# CHLRE_18g749847v5 Dihydrolipoyl dehydrogenase in Chlamydomonas reinhardtii

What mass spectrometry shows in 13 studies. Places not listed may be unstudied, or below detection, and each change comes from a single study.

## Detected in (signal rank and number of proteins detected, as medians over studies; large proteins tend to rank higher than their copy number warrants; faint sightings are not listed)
cultured cells	#250 of 2600 (11 studies, middle half 200 to 320)

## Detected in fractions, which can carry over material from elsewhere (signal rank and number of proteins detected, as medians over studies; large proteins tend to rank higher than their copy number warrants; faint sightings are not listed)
cultured cells, membranes	#150 of 1800 (1 study)
cultured cells, thylakoids	#430 of 2200 (1 study)